== Bos taurus FAM210B – Chromosome 20 open reading frame 108 ortholog ==

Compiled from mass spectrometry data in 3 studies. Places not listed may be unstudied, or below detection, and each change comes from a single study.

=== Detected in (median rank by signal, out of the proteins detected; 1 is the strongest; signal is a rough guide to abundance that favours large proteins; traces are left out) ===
- myoblasts — #760 of 4800 (1 study)
- kidney — #3300 of 5200 (1 study)

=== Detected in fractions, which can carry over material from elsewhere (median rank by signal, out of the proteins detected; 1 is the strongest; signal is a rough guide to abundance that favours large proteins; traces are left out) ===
- heart, mitochondria — #650 of 3500 (1 study)

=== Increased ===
- conventional differentiation medium vs undifferentiated myoblasts in myoblast medium [primary bovine myoblast lines derived from skeletal muscle and expanded in culture]: 3.9× (n=2)